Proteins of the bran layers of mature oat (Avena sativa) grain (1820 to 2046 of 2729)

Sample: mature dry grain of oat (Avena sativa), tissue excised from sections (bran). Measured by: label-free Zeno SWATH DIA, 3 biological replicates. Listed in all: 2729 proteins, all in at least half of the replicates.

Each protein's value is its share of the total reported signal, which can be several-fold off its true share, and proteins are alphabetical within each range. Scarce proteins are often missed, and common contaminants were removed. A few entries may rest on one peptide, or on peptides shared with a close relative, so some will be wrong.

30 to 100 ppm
  ABH1 (Nuclear cap-binding protein subunit 1) from Oryza sativa
  ACPEPP (Phosphoenolpyruvate phosphatase) from Allium cepa
  AGD8 (Probable ADP-ribosylation factor GTPase-activating protein AGD8) from Arabidopsis thaliana
  ASA2 (Anthranilate synthase alpha subunit 2, chloroplastic) from Oryza sativa
  At1g10490 (RNA cytidine acetyltransferase 1) from Arabidopsis thaliana
  At1g15480 (Pentatricopeptide repeat-containing protein At1g15480, mitochondrial) from Arabidopsis thaliana
  At2g33220 (NADH dehydrogenase [ubiquinone] 1 alpha subcomplex subunit 13-B) from Arabidopsis thaliana
  At4g16800 (Probable enoyl-CoA hydratase 2, mitochondrial) from Arabidopsis thaliana
  At4g30220 (Probable small nuclear ribonucleoprotein F) from Arabidopsis thaliana
  At4g31810 (Small ribosomal subunit protein mS47) from Arabidopsis thaliana
  At4g36680 (Small ribosomal subunit protein mL103 (rPPR7)) from Arabidopsis thaliana
  At5g47540 (Putative MO25-like protein At5g47540) from Arabidopsis thaliana
  ATG18A (Autophagy-related protein 18a) from Arabidopsis thaliana
  AVESA.00001b.r3.1Ag0000048 (uncharacterized)
  AVESA.00001b.r3.3Ag0001372 (uncharacterized)
  AVESA.00001b.r3.5Cg0000068 (uncharacterized)
  AVESA.00001b.r3.5Dg0001511 (uncharacterized)
  AVESA.00001b.r3.6Cg0001574 (uncharacterized)
  AVESA.00001b.r3.6Cg0002985 (uncharacterized)
  BSL2 (Serine/threonine-protein phosphatase BSL2 homolog) from Oryza sativa
  CDC5 (Cell division cycle 5-like protein) from Arabidopsis thaliana
  COPZ1 (Coatomer subunit zeta-1) from Oryza sativa
  CYP20-1 (Peptidyl-prolyl cis-trans isomerase CYP20-1) from Arabidopsis thaliana
  CYP22 (Peptidyl-prolyl cis-trans isomerase CYP22) from Arabidopsis thaliana
  CYP71 (Peptidyl-prolyl cis-trans isomerase CYP71) from Arabidopsis thaliana
  CYP78A9 (Cytochrome P450 78A9) from Arabidopsis thaliana
  czib (CXXC motif containing zinc binding protein) from Caenorhabditis elegans
  EFTS (Elongation factor Ts, mitochondrial) from Oryza sativa
  eif2a (Eukaryotic translation initiation factor 2A) from Danio rerio
  eif2b3 (Translation initiation factor eIF2B subunit gamma) from Dictyostelium discoideum
  EMB2731 (ER membrane protein complex subunit 8/9 homolog) from Arabidopsis thaliana
  emc3 (ER membrane protein complex subunit 3) from Danio rerio
  FLA17 (Fasciclin-like arabinogalactan protein 17) from Arabidopsis thaliana
  FTSH8 (ATP-dependent zinc metalloprotease FTSH 8, mitochondrial) from Oryza sativa
  GLX2-4 (Probable hydroxyacylglutathione hydrolase 2, chloroplastic) from Arabidopsis thaliana
  GPX4 (Probable glutathione peroxidase 4) from Arabidopsis thaliana
  GULLO3 (L-gulonolactone oxidase 3) from Arabidopsis thaliana
  HCT2 (Hydroxycinnamoyltransferase 2) from Oryza sativa
  HSP26.2 (26.2 kDa heat shock protein, mitochondrial) from Oryza sativa
  HXK6 (Hexokinase-6) from Oryza sativa
  IFRH (Isoflavone reductase homolog) from Lupinus albus
  IGHMBP2 (DNA-binding protein SMUBP-2) from Mesocricetus auratus
  ITPK5 (Inositol-tetrakisphosphate 1-kinase 5) from Oryza sativa
  LARP6B (La-related protein 6B) from Arabidopsis thaliana
  LPEAT1 (Lysophospholipid acyltransferase LPEAT1) from Arabidopsis thaliana
  MKK5 (Mitogen-activated protein kinase kinase 5) from Arabidopsis thaliana
  MNS1 (Mannosyl-oligosaccharide 1,2-alpha-mannosidase MNS1) from Arabidopsis thaliana
  MSRA4 (Peptide methionine sulfoxide reductase A4, chloroplastic) from Oryza sativa
  Os01g0360600 (Dephospho-CoA kinase) from Oryza sativa
  Os04g0670200 (Oryzain beta chain) from Oryza sativa
  OXP1 (5-oxoprolinase 1) from Arabidopsis thaliana
  PCNA (Proliferating cell nuclear antigen) from Zea mays
  PP2B1 (F-box protein PP2-B1) from Arabidopsis thaliana
  PPP6R3 (Serine/threonine-protein phosphatase 6 regulatory subunit 3) from Gallus gallus
  PRMT10 (Protein arginine N-methyltransferase PRMT10) from Oryza sativa
  PYD2 (Dihydropyrimidinase) from Arabidopsis thaliana
  RPA2B (Replication protein A 32 kDa subunit B) from Oryza sativa
  RSZ23 (Serine/arginine-rich splicing factor RSZ23) from Oryza sativa
  SALR (Salutaridine reductase) from Papaver bracteatum
  SAPK3 (Serine/threonine-protein kinase SAPK3) from Oryza sativa
  SC35 (Serine/arginine-rich splicing factor SC35) from Arabidopsis thaliana
  TKPR1 (Tetraketide alpha-pyrone reductase 1) from Arabidopsis thaliana
  TTM3 (Triphosphate tunnel metalloenzyme 3) from Arabidopsis thaliana
  UGT84A24 (Gallate 1-beta-glucosyltransferase 84A24) from Punica granatum
  UKL2 (Uridine/cytidine kinase UKL1, chloroplastic) from Arabidopsis thaliana
  UKL3 (Uridine kinase-like protein 3) from Arabidopsis thaliana
  UREG (Urease accessory protein G) from Oryza sativa
  VATG1 (V-type proton ATPase subunit G 1) from Nicotiana tabacum
  Y14A (RNA-binding protein Y14A) from Oryza sativa

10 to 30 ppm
  3BETAHSD/D2 (3beta-hydroxysteroid-dehydrogenase/decarboxylase isoform 2) from Arabidopsis thaliana
  6-FEH (Fructan 6-exohydrolase) from Triticum aestivum
  ABCC4 (ABC transporter C family member 4) from Arabidopsis thaliana
  AGO4A (Protein argonaute 4A) from Oryza sativa
  AKHSDH2 (Bifunctional aspartokinase/homoserine dehydrogenase 2, chloroplastic) from Zea mays
  ALDH22A1 (Aldehyde dehydrogenase 22A1) from Arabidopsis thaliana
  AMPD (AMP deaminase) from Arabidopsis thaliana
  APRF1 (Protein ANTHESIS POMOTING FACTOR 1) from Arabidopsis thaliana
  APY3 (Probable apyrase 3) from Oryza sativa
  At1g54220 (Dihydrolipoyllysine-residue acetyltransferase component 3 of pyruvate dehydrogenase complex, mitochondrial) from Arabidopsis thaliana
  At2g30660 (Probable 3-hydroxyisobutyryl-CoA hydrolase 3) from Arabidopsis thaliana
  At2g39960 (Signal peptidase complex subunit 2) from Arabidopsis thaliana
  At3g03920 (Putative H/ACA ribonucleoprotein complex subunit 1-like protein 1) from Arabidopsis thaliana
  At3g05170 (Phosphoglycerate mutase-like protein AT74) from Arabidopsis thaliana
  At3g48460 (GDSL esterase/lipase At3g48460) from Arabidopsis thaliana
  At5g07800 (Flavin-containing monooxygenase FMO GS-OX-like 9) from Arabidopsis thaliana
  At5g49945 (Uncharacterized protein At5g49945) from Arabidopsis thaliana
  ATO (Splicing factor SF3a60 homolog) from Arabidopsis thaliana
  AVESA.00001b.r3.1Ag0002051 (uncharacterized)
  AVESA.00001b.r3.2Ag0001633 (uncharacterized)
  AVESA.00001b.r3.3Ag0000599 (uncharacterized)
  AVESA.00001b.r3.3Cg0000717 (uncharacterized)
  AVESA.00001b.r3.3Dg0001500 (uncharacterized)
  AVESA.00001b.r3.4Cg0001571 (uncharacterized)
  AVESA.00001b.r3.4Dg0002140 (uncharacterized)
  AVESA.00001b.r3.4Dg0002441 (uncharacterized)
  AVESA.00001b.r3.5Ag0002346 (uncharacterized)
  AVESA.00001b.r3.5Dg0001704 (uncharacterized)
  AVESA.00001b.r3.7Cg0001202 (uncharacterized)
  AVESA.00001b.r3.7Cg0002722 (uncharacterized)
  CAND7 (Protein CANDIDATE G-PROTEIN COUPLED RECEPTOR 7) from Arabidopsis thaliana
  CCA1 (CCA tRNA nucleotidyltransferase, mitochondrial) from Candida glabrata
  CIB22 (NADH dehydrogenase [ubiquinone] 1 beta subcomplex subunit 9) from Arabidopsis thaliana
  CIP73 (Ubiquitin-like domain-containing protein CIP73) from Lotus japonicus
  CLB (Calcium-dependent lipid-binding protein) from Arabidopsis thaliana
  COBL7 (COBRA-like protein 7) from Arabidopsis thaliana
  coq6 (Ubiquinone biosynthesis monooxygenase COQ6, mitochondrial) from Xenopus tropicalis
  CUL3A (Cullin-3A) from Arabidopsis thaliana
  CYP23 (Peptidyl-prolyl cis-trans isomerase CYP23) from Arabidopsis thaliana
  CYP98A1 (Cytochrome P450 98A1) from Sorghum bicolor
  CYTC-2 (Cytochrome c-2) from Arabidopsis thaliana
  DAPF (Diaminopimelate epimerase, chloroplastic) from Oryza sativa
  DCAF1 (DDB1- and CUL4-associated factor homolog 1) from Arabidopsis thaliana
  DCI1 (Delta(3,5)-Delta(2,4)-dienoyl-CoA isomerase, peroxisomal) from Arabidopsis thaliana
  DCR (BAHD acyltransferase DCR) from Arabidopsis thaliana
  DF1 (Trihelix transcription factor DF1) from Arabidopsis thaliana
  DIM (Delta(24)-sterol reductase) from Arabidopsis thaliana
  dnajc2 (DnaJ homolog subfamily C member 2) from Danio rerio
  DPMS1 (Dolichol-phosphate mannosyltransferase subunit 1) from Arabidopsis thaliana
  ECR (Very-long-chain enoyl-CoA reductase) from Arabidopsis thaliana
  EGS1 (Eugenol synthase 1) from Petunia hybrida
  EIF2B5 (Translation initiation factor eIF2B subunit epsilon) from Oryctolagus cuniculus
  erd-2.2 (ER lumen protein-retaining receptor erd-2.2) from Caenorhabditis elegans
  ERD15 (Protein EARLY RESPONSIVE TO DEHYDRATION 15) from Glycine max
  EXA1 (Protein ESSENTIAL FOR POTEXVIRUS ACCUMULATION 1) from Arabidopsis thaliana
  F22B5.10 (Calcium load-activated calcium channel homolog) from Caenorhabditis elegans
  FHIT (Bifunctional bis(5'-adenosyl)-triphosphatase/adenylylsulfatase FHIT) from Arabidopsis thaliana
  FIM5 (Fimbrin-5) from Arabidopsis thaliana
  FTSZ2-1 (Cell division protein FtsZ homolog 2-1, chloroplastic) from Arabidopsis thaliana
  GDH2 (Glycine cleavage system H protein 2, mitochondrial) from Arabidopsis thaliana
  GIP1 (GBF-interacting protein 1) from Arabidopsis thaliana
  GLCAK2 (Probable glucuronokinase 2) from Arabidopsis thaliana
  GLDH2 (L-galactono-1,4-lactone dehydrogenase 2, mitochondrial) from Oryza sativa
  GSTZ1 (Glutathione S-transferase) from Triticum aestivum
  HEMC (Porphobilinogen deaminase, chloroplastic) from Oryza sativa
  HEN2 (DExH-box ATP-dependent RNA helicase DExH10) from Arabidopsis thaliana
  HIPP27 (Heavy metal-associated isoprenylated plant protein 27) from Arabidopsis thaliana
  HPPD (4-hydroxyphenylpyruvate dioxygenase) from Hordeum vulgare
  Ipo4 (Importin-4) from Mus musculus
  IRL3 (Plant intracellular Ras-group-related LRR protein 3) from Oryza sativa
  KAS (3-oxoacyl-[acyl-carrier-protein] synthase, mitochondrial) from Arabidopsis thaliana
  LAML (Lamin-like protein)
  LIP5 (Protein HOMOLOG OF MAMMALIAN LYST-INTERACTING PROTEIN 5) from Arabidopsis thaliana
  LIS (U4/U6 small nuclear ribonucleoprotein PRP4-like protein) from Arabidopsis thaliana
  LYP6 (LysM domain-containing GPI-anchored protein LYP6) from Oryza sativa
  MBD9 (Methyl-CpG-binding domain-containing protein 9) from Arabidopsis thaliana
  MBS1 (Protein METHYLENE BLUE SENSITIVITY 1) from Arabidopsis thaliana
  MCCA (Methylcrotonoyl-CoA carboxylase subunit alpha, mitochondrial) from Oryza sativa
  MCCB (Methylcrotonoyl-CoA carboxylase beta chain, mitochondrial) from Arabidopsis thaliana
  MDC12.19 (Protein GET4) from Arabidopsis thaliana
  mettl13 (eEF1A lysine and N-terminal methyltransferase) from Xenopus laevis
  MORF5 (Multiple organellar RNA editing factor 5, chloroplastic/mitochondrial) from Arabidopsis thaliana
  MTR4 (DExH-box ATP-dependent RNA helicase DExH9) from Arabidopsis thaliana
  NDPK2 (Nucleoside diphosphate kinase 2, chloroplastic) from Nicotiana tabacum
  NLE1 (Notchless protein homolog) from Arabidopsis thaliana
  NOP2A (25S rRNA (cytosine-C(5))-methyltransferase NOP2A) from Arabidopsis thaliana
  NRPB11 (DNA-directed RNA polymerases II, IV and V subunit 11) from Arabidopsis thaliana
  NUP93A (Nuclear pore complex protein NUP93A) from Arabidopsis thaliana
  Os01g0367900 (Probable chromatin-remodeling complex ATPase chain) from Oryza sativa
  Os01g0513800 (Ribosome production factor 2 homolog) from Oryza sativa
  Os03g0347800 (CRS2-like protein, chloroplastic) from Oryza sativa
  Os04g0252200 (Probable cleavage and polyadenylation specificity factor subunit 1) from Oryza sativa
  Os06g0109600 (UMP-CMP kinase 1) from Oryza sativa
  Os06g0526800 (Probable protein phosphatase 2C 56) from Oryza sativa
  Os07g0103200 (DDRGK domain-containing protein 1) from Oryza sativa
  Os08g0109300 (Probable adenylate kinase 2, chloroplastic) from Oryza sativa
  Os09g0247700 (Auxin transport protein BIG) from Oryza sativa
  Os10g0415600 (Acylamino-acid-releasing enzyme 1) from Oryza sativa
  Os12g0285500 (Probable Ufm1-specific protease) from Oryza sativa
  OsI_17963 (Anamorsin homolog 2) from Oryza sativa
  OsI_37456 (Pyruvate kinase 2, cytosolic) from Oryza sativa
  PABN3 (Polyadenylate-binding protein 3) from Arabidopsis thaliana
  PDIL1-5 (Protein disulfide isomerase-like 1-5) from Oryza sativa
  PECT1 (Ethanolamine-phosphate cytidylyltransferase) from Arabidopsis thaliana
  PEP (RNA-binding KH domain-containing protein PEPPER) from Arabidopsis thaliana
  PER9 (Peroxidase 9) from Arabidopsis thaliana
  PES (Pescadillo homolog) from Oryza sativa
  PEX11-5 (Peroxisomal membrane protein 11-5) from Oryza sativa
  PFD3 (Prefoldin subunit 3) from Arabidopsis thaliana
  PFK3 (ATP-dependent 6-phosphofructokinase 3) from Arabidopsis thaliana
  PHB2 (Prohibitin-2, mitochondrial) from Arabidopsis thaliana
  PMLN (Peamaclein) from Prunus persica
  pol5 (rDNA transcriptional regulator pol5) from Schizosaccharomyces pombe
  PP1 (Serine/threonine-protein phosphatase PP1) from Zea mays
  PPT1 (Phosphoenolpyruvate/phosphate translocator 1, chloroplastic) from Oryza sativa
  prp39 (Pre-mRNA-processing factor 39) from Schizosaccharomyces pombe
  PRP40A (Pre-mRNA-processing protein 40A) from Arabidopsis thaliana
  PTI1 (Pto-interacting protein 1) from Solanum lycopersicum
  RABA3 (Ras-related protein RABA3) from Arabidopsis thaliana
  rangrf (Ran guanine nucleotide release factor) from Danio rerio
  RBL2 (RHOMBOID-like protein 2) from Arabidopsis thaliana
  RHL (3'(2'),5'-bisphosphate nucleotidase) from Oryza sativa
  RKL1 (Probable inactive receptor kinase At1g48480) from Arabidopsis thaliana
  RPL7D (Large ribosomal subunit protein uL30w) from Arabidopsis thaliana
  RRA3 (Arabinosyltransferase RRA3) from Arabidopsis thaliana
  RRP44A (Exosome complex exonuclease RRP44 homolog A) from Arabidopsis thaliana
  RZ1C (Glycine-rich RNA-binding protein RZ1C) from Arabidopsis thaliana
  Sb01g020160 (Inosine triphosphate pyrophosphatase) from Sorghum bicolor
  Sbds (Ribosome maturation protein SBDS) from Mus musculus
  SBT1.8 (Subtilisin-like protease SBT1.8) from Arabidopsis thaliana
  SCAMP3 (Secretory carrier-associated membrane protein 3) from Oryza sativa
  SEC10 (Exocyst complex component 5) from Oryza sativa
  SEC15B (Exocyst complex component SEC15B) from Arabidopsis thaliana
  SEC22 (25.3 kDa vesicle transport protein)
  snrnp27 (U4/U6.U5 small nuclear ribonucleoprotein 27 kDa protein) from Danio rerio
  SRP9 (Signal recognition particle 9 kDa protein) from Zea mays
  STT3A (Dolichyl-diphosphooligosaccharide--protein glycosyltransferase subunit STT3A) from Oryza sativa
  SUS7 (Sucrose synthase 7) from Oryza sativa
  SYP51 (Syntaxin-51) from Arabidopsis thaliana
  TFIIB (Transcription initiation factor IIB) from Oryza sativa
  TH2 (Bifunctional TH2 protein, mitochondrial) from Arabidopsis thaliana
  THO7B (THO complex subunit 7B) from Arabidopsis thaliana
  TIP2-2 (Probable aquaporin TIP2-2) from Oryza sativa
  TMN7 (Transmembrane 9 superfamily member 7) from Arabidopsis thaliana
  TOP1A (DNA topoisomerase 1 alpha) from Arabidopsis thaliana
  TPLATE (Protein TPLATE) from Arabidopsis thaliana
  TPS6 (Alpha,alpha-trehalose-phosphate synthase [UDP-forming] 6) from Arabidopsis thaliana
  UBA2B (UBP1-associated protein 2B) from Arabidopsis thaliana
  UCC1 (Uclacyanin 1) from Arabidopsis thaliana
  UGT79 (UDP-glycosyltransferase 79) from Oryza sativa
  Usp54 (Ubiquitin carboxyl-terminal hydrolase 54) from Rattus norvegicus
  UXS1 (UDP-glucuronic acid decarboxylase 1) from Arabidopsis thaliana
  VAC14 (Protein VAC14 homolog) from Arabidopsis thaliana
  VPS18 (Vacuolar sorting protein 18) from Arabidopsis thaliana
  VPS2.1 (Vacuolar protein sorting-associated protein 2 homolog 1) from Arabidopsis thaliana
  XI-K (Myosin-17) from Arabidopsis thaliana
  XK2 (Xylulose kinase 2) from Arabidopsis thaliana
  YMF19 (Putative ATP synthase protein YMF19) from Triticum aestivum